**Hippocampal phosphorylation sites in adult male mice 24 h after pilocarpine-induced status epilepticus versus mock treatment (1 to 275 of 1100)**

Pilocarpine, a muscarinic agonist, was used to induce status epilepticus in adult male C57BL/6N mice, and seizures were stopped 40 min after onset with diazepam. Mock-treated mice received saline in place of pilocarpine together with the same diazepam. Hippocampi were collected 24 h later, labelled with tandem mass tags, and phosphopeptides were enriched on titanium dioxide to quantify phosphorylation sites.

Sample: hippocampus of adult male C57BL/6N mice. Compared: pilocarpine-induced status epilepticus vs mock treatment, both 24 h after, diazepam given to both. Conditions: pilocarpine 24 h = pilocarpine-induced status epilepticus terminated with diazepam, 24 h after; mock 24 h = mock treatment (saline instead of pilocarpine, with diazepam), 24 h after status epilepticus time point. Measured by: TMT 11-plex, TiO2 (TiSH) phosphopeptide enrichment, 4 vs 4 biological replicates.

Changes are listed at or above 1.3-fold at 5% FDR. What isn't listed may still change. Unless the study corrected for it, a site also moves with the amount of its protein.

Of 20853 phosphorylation sites compared, 768 were higher and 332 lower in “pilocarpine 24 h” than in “mock 24 h”.

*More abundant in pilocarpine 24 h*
  Prpf38a S296 [Q4FK66]	14×
  Ythdc1 S295 [E9Q5K9]	10×
  Eif5b S591 [Q05D44]	9.6×
  Mybbp1a S742 [Q7TPV4]	8.9×
  S1pr3 S346 [Q9Z0U9]	7.9×
  Ddx46 S106 [Q569Z5]	7.9×
  Fos S133 [P01101]	7.3×
  Hpca S165 [P84075]	5.9×
  Srrm2 S1458 [Q8BTI8]	5.8×
  Thrap3 S146 [Q569Z6]	5.7×
  Camk2a T239 [P11798]	5.4×
  Gorasp2 S26 [Q99JX3]	5.3×
  Cyld S129 [Z4YJJ5]	5.1×
  Spp1 S61 [P10923]	5.1×
  Nes S894 [Q6P5H2]	4.9×
  C5ar1 S333 [P30993]	4.8×
  S1pr3 S348 [Q9Z0U9]	4.8×
  Hspb1 S15 [P14602]	4.4×
  Nes S886 [Q6P5H2]	4.3×
  Srsf7 S252 [Q8BL97]	4.3×
  Ybx3 S33 [Q9JKB3]	4.3×
  Elmo2 S94 [Q8BHL5]	4.1×
  Hspb1 S90 [P14602]	4.1×
  Myef2 S39 [Q8C854]	4.1×
  Prpf40a S830 [Q9R1C7]	4×
  Spp1 S26 and/or S27 [P10923]	4×
  Hmgn1 S7 [P18608]	4×
  Mink1 S911 [Q9JM52]	3.6×
  Srsf7 S256 [Q8BL97]	3.6×
  Anp32a S17 [O35381]	3.4×
  Top1 S167 [Q04750]	3.4×
  Tra2a S98 [Q6PFR5]	3.3×
  Spp1 S62 [P10923]	3.3×
  Hsp90b1 S306 [P08113]	3.2×
  Rasa2 S233 [P58069]	3.1×
  Bcan S546 [Q61361]	3.1×
  Glyr1 S113 [Q922P9]	3.1×
  Fosl2 S120 [P47930]	3.1×
  Srrm2 S1457 [Q8BTI8]	3.1×
  Msn S384 [P26041]	3.1×
  Ptpn11 Y542 [P35235]	3×
  Elmo2 S96 [Q8BHL5]	3×
  Exoc6 S444 [Q8R313]	3×
  Itpka S349 [Q8R071]	3×
  Psd S744 [Q5DTT2]	3×
  Zfp36 S178 [P22893]	2.9×
  Cenpv S105 [Q9CXS4]	2.9×
  Shank3 S366 [Q4ACU6]	2.9×
  Hpca T144 [P84075]	2.8×
  Erf S21 [P70459]	2.7×
  Gja1 S255 [P23242]	2.7×
  C5ar1 S344 [P30993]	2.7×
  Mcm3 S672 [P25206]	2.7×
  Prkcg S297 [P63318]	2.7×
  Fgd4 S702 [Q91ZT5]	2.7×
  Srrm2 S204 [Q8BTI8]	2.7×
  Taok2 T611 [Q6ZQ29]	2.6×
  Akt2 S34 [Q60823]	2.6×
  Jazf1 S75 [Q80ZQ5]	2.6×
  Copb1 S371 [Q9JIF7]	2.6×
  Gja1 T251 [P23242]	2.6×
  Myef2 S38 [Q8C854]	2.6×
  Fosl2 S19 [P47930]	2.6×
  Vim S56 [P20152]	2.6×
  Cic S1090 [Q924A2]	2.5×
  Rhbdf1 S391 [Q6PIX5]	2.5×
  Htatsf1 S560 [Q8BGC0]	2.5×
  Dock2 S1683 [Q8C3J5]	2.5×
  Chd2 S1560 [E9PZM4]	2.5×
  Shank3 S387 [Q4ACU6]	2.5×
  Eif3h S34 [Q91WK2]	2.4×
  Ag2 T183 [Q3UPL5]	2.4×
  Znf703 S235 [P0CL69]	2.4×
  Shank3 S1551 [Q4ACU6]	2.4×
  Nes S1837 [Q6P5H2]	2.4×
  Dennd1a S536 [Q8K382]	2.4×
  Fosl2 S200 [P47930]	2.3×
  Shank3 S972 [Q4ACU6]	2.3×
  Hdgf S172 [P51859]	2.3×
  Znf703 S231 [P0CL69]	2.3×
  Uck2 S254 [Q99PM9]	2.3×
  Zfp36l2 S127 [P23949]	2.3×
  Lcp1 S7 [Q61233]	2.3×
  Dlgap3 T786 [Q6PFD5]	2.3×
  Srrm2 S744 [Q8BTI8]	2.3×
  Trim47 S393 [Q8C0E3]	2.3×
  Rasl11b T209 [Q922H7]	2.2×
  Hmgn3 S93 [Q9DCB1]	2.2×
  Errfi1 S368 [Q99JZ7]	2.2×
  Trim33 S1134 [Q99PP7]	2.2×
  Fos S362 [P01101]	2.2×
  Dennd2a S497 [Q8C4S8]	2.2×
  Nsf S547 [P46460]	2.2×
  Tubb4b S172 [P68372]	2.2×
  Bri3bp S51 [Q8BXV2]	2.2×
  Camk1d S154 [Q8BW96]	2.2×
  Carmil1 S1289 [Q6EDY6]	2.2×
  Fbl S130 [P35550]	2.2×
  Rasl11b S208 [Q922H7]	2.2×
  Acsbg1 S38 [Q99PU5]	2.2×
  Pcdhgb1 T915 [Q91XW9]	2.1×
  Syngap1 S842 [F6SEU4]	2.1×
  Bin2 S392 [D3Z6Q9]	2.1×
  Gm17087 S28 [V9GXQ2]	2.1×
  Tnpo2 S22 [Q99LG2]	2.1×
  Ag2 T179 [Q3UPL5]	2.1×
  Tbcb S150 [Q9D1E6]	2.1×
  Mybbp1a S1280 [Q7TPV4]	2.1×
  Bag3 S360 [Q9JLV1]	2.1×
  Nsf S437 [P46460]	2.1×
  Znf703 S257 [P0CL69]	2.1×
  Slc1a2 Y522 [P43006]	2.1×
  Ndrg1 S367 [Q62433]	2.1×
  Ndrg1 T366 [Q62433]	2.1×
  Pds5a S1274 [Q6A026]	2.1×
  Uba1 S369 [Q02053]	2.1×
  Nav2 S1034 [V9GXT3]	2.1×
  Phip S1315 [Q8VDD9]	2.1×
  Nav2 S229 [V9GXT3]	2.1×
  Gfap S390 [P03995]	2.1×
  Eml4 S232 [Q3UMY5]	2.1×
  Fosl2 S230 [P47930]	2.1×
  Ag2 S217 [Q3UPL5]	2.1×
  Gpr84 S221 [Q8CIM5]	2.1×
  Errfi1 S251 [Q99JZ7]	2.1×
  Canx S56 [P35564]	2×
  Anks1b S1222 [Q8BIZ1]	2×
  Tamalin S390 [Q9JJA9]	2×
  Kifbp S174 [Q6ZPU9]	2×
  Matr3 Y597 [Q8K310]	2×
  Phf2 S893 [Q9WTU0]	2×
  Epha2 S571 [Q03145]	2×
  Camk2b Y17 [P28652]	2×
  Actb S52 [P60710]	2×
  Vgf S423 [Q0VGU4]	2×
  Agap3 S478 [Q8VHH5]	2×
  Sra1 T199 [Q80VJ2]	2×
  Farp2 S863 [Q91VS8]	2×

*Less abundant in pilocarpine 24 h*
  Ptprz1 S1457 [B9EKR1]	4.4×
  Bcan S587 [Q61361]	4.3×
  Bcan S414 [Q61361]	3.6×
  Bcan S30 [Q61361]	3.3×
  Insyn2b S310 [Q6GQV1]	2.7×
  Fads2 S11 [Q9Z0R9]	2.6×
  Susd5 S321 [G3UW60]	2.5×
  Pdcd4 T93 [Q61823]	2.5×
  Pdcd4 S94 [Q61823]	2.5×
  Eef2k S444 [O08796]	2.4×
  Sparcl1 S411 [P70663]	2.3×
  Rps6ka5 S816 [Q8C050]	2.1×
  2900026A02Rik S1194 [A0A1B0GR85]	2.1×
  Sparcl1 S163 [P70663]	2.1×
  Scg3 T401 [P47867]	2.1×
  Sparcl1 S353 [P70663]	2.1×
  Bcan S29 [Q61361]	2×
  Pdcd4 S68 [Q61823]	2×
  Ints1 S1329 [Q6P4S8]	2×
  Sparcl1 S155 [P70663]	2×
  Cacng4 S259 [Q9JJV4]	2×
  Nherf1 S297 [P70441]	1.9×
  Zkscan16 S304 [A2ALW2]	1.9×
  Cbarp S463 [Q66L44]	1.9×
  Vcan S1217 [Q62059]	1.9×
  Sparcl1 S170 [P70663]	1.9×
  Bcan T585 [Q61361]	1.8×
  Sparcl1 S161 [P70663]	1.8×
  Satb2 S20 [Q8VI24]	1.8×
  Mef2c S222 [Q8CFN5]	1.8×
  Prr36 S147 [E9PV26]	1.8×
  Mycbp2 S915 [Q7TPH6]	1.8×
  Pnma3 S405 [Q8JZW8]	1.8×
  Thsd7b S273 [Q6P4U0]	1.8×
  Agt S49 [P11859]	1.8×
  Tshz3 S92 [Q8CGV9]	1.7×
  Fgfr3 S438 [Q61851]	1.7×
  Map4 S760 [P27546]	1.7×
  Ahnak S5629 [E9Q616]	1.7×
  Dcdc2a S399 [R4GML1]	1.7×
  Trappc9 S840 [Q3U0M1]	1.7×
  Ly6h S62 [Q9WUC3]	1.7×
  Ly6h S61 [Q9WUC3]	1.7×
  Gabra4 T423 [Q9D6F4]	1.7×
  Zfp831 S1342 [A2ADM8]	1.7×
  Necab1 S14 [Q8BG18]	1.7×
  Begain Y476 [Q68EF6]	1.7×
  Cbarp S584 [Q66L44]	1.7×
  Astn1 S906 [Q61137]	1.7×
  E9Q0B3 S233 – Uncharacterized membrane protein C3orf80 homolog	1.7×
  Satb2 S587 [Q8VI24]	1.7×
  Dlg2 Y58 [Q91XM9]	1.7×
  Sparcl1 S272 [P70663]	1.7×
  Scg3 S40 [P47867]	1.7×
  Pnck S316 [Q9QYK9]	1.7×
  Megf10 S1122 [Q6DIB5]	1.6×
  Mapre2 S207 [Q8R001]	1.6×
  Sparcl1 S78 [P70663]	1.6×
  Cgnl1 S298 [Q6AW69]	1.6×
  Bcan S224 [Q61361]	1.6×
  Bcl11a S625 and/or S630 [Q9QYE3]	1.6×
  Gja1 S328 [P23242]	1.6×
  Magi2 S1016 [Q9WVQ1]	1.6×
  Gjb6 S239 [P70689]	1.6×
  Mapre2 S208 [Q8R001]	1.6×
  Ccdc136 T52 [Q3TVA9]	1.6×
  Gsg1l S274 [D3Z7H4]	1.6×
  Sparcl1 S270 [P70663]	1.6×
  Brf1 S358 [Q8CFK2]	1.6×
  Rcor2 T219 [Q8C796]	1.6×
  E9Q0B3 S237 – Uncharacterized membrane protein C3orf80 homolog	1.6×
  Srrm2 S1400 [Q8BTI8]	1.6×
  Map2 T1657 [P20357]	1.6×
  Sparcl1 S341 [P70663]	1.6×
  Pcdh19 S1134 [Q80TF3]	1.6×
  Cbarp S478 [Q66L44]	1.6×
  Pnck T337 [Q9QYK9]	1.6×
  Bcl11a S718 [Q9QYE3]	1.6×
  Ube4b S674 [Q9ES00]	1.6×
  Kcnh7 T882 [Q9ER47]	1.6×
  Hivep2 S1993 [Q3UHF7]	1.6×
  Gria3 Y871 [Q9Z2W9]	1.6×
  Cpne5 S140 [Q8JZW4]	1.6×
  Chrm3 S472 [Q9ERZ3]	1.6×
  Spock2 S72 [Q9ER58]	1.6×
  Chrm1 T230 [P12657]	1.6×
  Bcl11a S726 [Q9QYE3]	1.6×
  Frmpd3 S562 [A0A140LIW3]	1.5×
  Nsg1 S166 [Q62092]	1.5×
  Taok1 T576 [Q5F2E8]	1.5×
  Kcnh7 S874 [Q9ER47]	1.5×
  Fam192a S161 [A0A1D5RLU2]	1.5×
  Dlg2 T341 [Q91XM9]	1.5×
  Cul9 S601 [Q80TT8]	1.5×
  Sh3bp5l S342 [Q99LH9]	1.5×
  Arpp21 S416 [Q9DCB4]	1.5×
  Gja1 S330 [P23242]	1.5×
  Prr7 S185 [Q3V0I2]	1.5×
  Apoe S139 [P08226]	1.5×
  Gja1 S325 [P23242]	1.5×
  Plekhh1 S739 [Q80TI1]	1.5×
  Sybu S199 [Q8BHS8]	1.5×
  Map7d2 S357 [A2AG50]	1.5×
  Wfs1 S32 [P56695]	1.5×
  Hecw1 S1073 [Q8K4P8]	1.5×
  Sparcl1 S86 [P70663]	1.5×
  Trappc14 S498 [Q3UTZ3]	1.5×
  Adgrl1 S1166 [Q80TR1]	1.5×
  Ctnna2 S905 [Q61301]	1.5×
  Phldb1 S535 [Q6PDH0]	1.5×
  Nim1k S24 [Q8BHI9]	1.5×
  Gja1 S314 [P23242]	1.5×
  Zcchc18 S365 [Q8VD24]	1.5×
  Palm S103 [Q9Z0P4]	1.5×
  Zc3hc1 S409 [Q80YV2]	1.5×
  Pja1 S137 [O55176]	1.5×
  Map2 T1650 [P20357]	1.5×
  Chgb S318 [P16014]	1.5×
  Ptprz1 S576 [B9EKR1]	1.5×
  Satb2 S39 [Q8VI24]	1.5×
  Zzz3 S96 [Q6KAQ7]	1.5×
  Ttn S1420 [A2ASS6]	1.5×
  Dgkg T87 [Q91WG7]	1.5×
  Gja1 S373 [P23242]	1.5×
  Thra S12 [P63058]	1.5×
  Map3k12 T37 [Q60700]	1.5×
  Ldb2 S263 [O55203]	1.5×
  Cbarp S692 [Q66L44]	1.5×
  Dact3 T267 [Q0PHV7]	1.5×
  Fbxo41 S526 [Q6NS60]	1.5×
  Kcnb1 S655 [Q03717]	1.5×
  Frmd3 S415 [Q8BHD4]	1.5×
  Ptprn2 S407 [P80560]	1.5×
  Thra S18 [P63058]	1.5×
  Hcrtr2 S405 [P58308]	1.5×
  Vcan S2586 [Q62059]	1.5×
  Vcan S1324 [Q62059]	1.5×

Sites on splicing and RNA-processing factors (Prpf38a, Ythdc1, Ddx46, Srrm2, Srsf7, Thrap3) are prominent among increases, alongside sites on osteopontin, nestin, Hspb1 and the microglial receptor C5ar1, which point to glial activation. Decreases cluster on astrocyte and extracellular-matrix proteins such as brevican, Sparcl1, versican and Ptprz1. Site levels are not corrected for protein abundance, so sites on strongly induced proteins such as Hspb1, nestin and osteopontin may partly reflect more protein rather than higher site occupancy.